**H16_B2087 – Response regulator transcription factor, Cupriavidus necator**

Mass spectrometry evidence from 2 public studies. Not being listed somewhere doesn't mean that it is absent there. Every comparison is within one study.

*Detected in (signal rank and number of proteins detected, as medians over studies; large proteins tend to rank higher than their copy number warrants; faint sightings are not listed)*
• cultured cells | rank 1200 of 4100 (1 study)

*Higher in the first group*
• Cupriavidus necator H16 strain 2071 autotrophic cultures | 5% CO2 vs 0.05% CO2 | 2.8-fold (n=3)

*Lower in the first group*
• Cupriavidus necator H16 cells from substrate-limited chemostats | dilution rate 0.25 per h vs 0.05 per h, both fructose-limited | 4.2-fold (n=4)